**RNA binding protein (NCU06684) in Neurospora crassa**

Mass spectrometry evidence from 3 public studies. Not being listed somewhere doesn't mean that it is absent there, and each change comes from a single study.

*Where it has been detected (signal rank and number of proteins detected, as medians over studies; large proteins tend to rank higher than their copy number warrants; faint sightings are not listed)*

- mycelium; rank 580 of 3600 (1 study)
- conidia; rank 820 of 3600 (1 study)
- cultured cells; rank 800 of 3200 (2 studies, 510 to 1100)